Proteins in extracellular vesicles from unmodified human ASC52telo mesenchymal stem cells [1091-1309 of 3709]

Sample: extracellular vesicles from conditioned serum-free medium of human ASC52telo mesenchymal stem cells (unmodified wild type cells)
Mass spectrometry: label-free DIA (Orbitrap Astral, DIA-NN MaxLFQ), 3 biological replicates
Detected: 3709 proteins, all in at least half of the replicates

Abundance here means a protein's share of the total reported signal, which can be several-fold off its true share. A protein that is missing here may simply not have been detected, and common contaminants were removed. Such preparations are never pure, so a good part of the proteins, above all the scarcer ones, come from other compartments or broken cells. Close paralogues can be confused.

NES  63 ppm
EIF5  63 ppm
DDX1  63 ppm
PREPL  63 ppm
CNN2  63 ppm
HSPH1  62 ppm
MEAK7  62 ppm
NUDT21  62 ppm
ARL6IP5  62 ppm
MAP1A  62 ppm
XYLT2  62 ppm
DENR  62 ppm
PGM2  62 ppm
ENAH  62 ppm
SRM  62 ppm
TGFB2  62 ppm
EIF4G2  62 ppm
EIF3C/EIF3CL  62 ppm
OLA1  62 ppm
PTGIS  61 ppm
EML4  61 ppm
SLC7A5  61 ppm
LMAN1  61 ppm
BAG3  61 ppm
GSR  61 ppm
GLOD4  61 ppm
RAB35  61 ppm
SEC13  61 ppm
TPD52L2  61 ppm
PRELP  61 ppm
DNPEP  61 ppm
KANK1  61 ppm
PEPD  61 ppm
RPL8  61 ppm
MBTPS1  61 ppm
AP1M1  61 ppm
GLB1  61 ppm
GOT1  61 ppm
RAB2A/RAB2B  61 ppm
SVIL  60 ppm
GASK1B  60 ppm
CSDE1  60 ppm
DCTN1  60 ppm
UTRN  60 ppm
VARS1  60 ppm
PDLIM7  60 ppm
VIRMA  60 ppm
LRRFIP2  60 ppm
NRDC  60 ppm
MACF1  60 ppm
AHSA1  60 ppm
HDLBP  60 ppm
MACROH2A1  59 ppm
MT1F/MT1E/MT1L/…  59 ppm
EIF2A  59 ppm
DPP3  59 ppm
HDGFL3  59 ppm
FHL2  59 ppm
ENG  59 ppm
RPL9  59 ppm
BLVRA  59 ppm
PDPR  59 ppm
CZIB  59 ppm
DUT  58 ppm
SMC4  58 ppm
HMGB3  58 ppm
DNAJA2  58 ppm
CHMP2A  58 ppm
GOLGA1  58 ppm
NOMO2/NOMO3/NOMO1  58 ppm
RANGAP1  58 ppm
EIF1B/EIF1  58 ppm
USO1  58 ppm
PRDX2  58 ppm
PPP1R7  58 ppm
IPO9  58 ppm
VAMP1/VAMP3/VAMP2  58 ppm
MYH10  57 ppm
STAT1  57 ppm
COPE  57 ppm
CYFIP1  57 ppm
PCMT1  57 ppm
CD99  57 ppm
CCDC6  57 ppm
DCTN2  57 ppm
FKBP14  57 ppm
CRYZ  57 ppm
BMPER  57 ppm
NEGR1  57 ppm
ADD1  57 ppm
PRKAR2A  57 ppm
FKBP7  57 ppm
PTBP1/PTBP3  57 ppm
MINPP1  57 ppm
GUK1  57 ppm
LTBP4  57 ppm
TPP2  57 ppm
GOLM1  56 ppm
PGM1  56 ppm
FUCA2  56 ppm
COL14A1  56 ppm
GMPR2  56 ppm
ATP1B1  56 ppm
TENM3  56 ppm
SRP14  56 ppm
ENPP1  56 ppm
SLC2A1  56 ppm
EIF3D  55 ppm
NUMA1  55 ppm
PNP  55 ppm
SRI  55 ppm
DBNL  55 ppm
TMEM106B  55 ppm
HGS  55 ppm
ESD  55 ppm
FMOD  55 ppm
SNRPE  55 ppm
PPP5C  55 ppm
PPP2R1A  55 ppm
PLIN3  55 ppm
DDX42  55 ppm
PRKAR1A  55 ppm
MMP19  55 ppm
SLC6A6  55 ppm
DERA  55 ppm
MARS1  55 ppm
CUL2  54 ppm
TGM2/TGM4  54 ppm
CHAD  54 ppm
NOTCH2  54 ppm
CDH11  54 ppm
AK2  54 ppm
TTC1  54 ppm
AP1G1  54 ppm
IL1RAP  54 ppm
CCAR1  54 ppm
DDTL/DDT  54 ppm
ANGPT1  54 ppm
OSMR  54 ppm
KPNA3  54 ppm
RER1  54 ppm
SERF2  53 ppm
SMS  53 ppm
EPS8L2  53 ppm
AKAP12  53 ppm
GLCE  53 ppm
RNPEP  53 ppm
PPA1  53 ppm
LAMP2  53 ppm
DKK3  52 ppm
TXLNA  52 ppm
DDX17  52 ppm
RAI14  52 ppm
SHMT2  52 ppm
NSFL1C  52 ppm
COPS3  52 ppm
WDR13  52 ppm
PSME3  52 ppm
ARPC5L  52 ppm
ATIC  52 ppm
COL13A1  51 ppm
PRG4  51 ppm
COL11A1  51 ppm
DDX6  51 ppm
PML  51 ppm
NEO1  51 ppm
COL10A1  51 ppm
EIF3F  51 ppm
ALDH16A1  51 ppm
DHX9  51 ppm
SMC3  51 ppm
CPQ  51 ppm
TWF1  51 ppm
LRRC17  51 ppm
PRKCD/PRKCQ  51 ppm
NAXE  51 ppm
EVA1A  50 ppm
EIF3G  50 ppm
CA12  50 ppm
GNB4  50 ppm
COPS2  50 ppm
PSPC1  50 ppm
PPP2CA/PPP2CB  50 ppm
CRABP2  50 ppm
PREP  50 ppm
DST  50 ppm
CANX  50 ppm
ITGAV  50 ppm
AKR1A1  50 ppm
SNRPF  50 ppm
F2R  50 ppm
PLSCR1  49 ppm
DDAH2  49 ppm
SLC44A1  49 ppm
CAVIN3  49 ppm
NEDD8  49 ppm
PARVA  49 ppm
SUMO1P1/SUMO1  49 ppm
SLC7A1  49 ppm
PPIE  49 ppm
VAPA  49 ppm
NPC1  49 ppm
EIF3K  49 ppm
PWP1  49 ppm
DLST  49 ppm
PACSIN2  49 ppm
MTHFD1  48 ppm
PTTG1IP  48 ppm
DYNC1LI2  48 ppm
STAM  48 ppm
LANCL1  48 ppm
NFIX/NFIA  48 ppm
PDGFC  48 ppm
SPON1  48 ppm
SUMF2  48 ppm
NUDCD1  48 ppm
SERINC5  48 ppm
GSPT1  48 ppm
GLRX3  48 ppm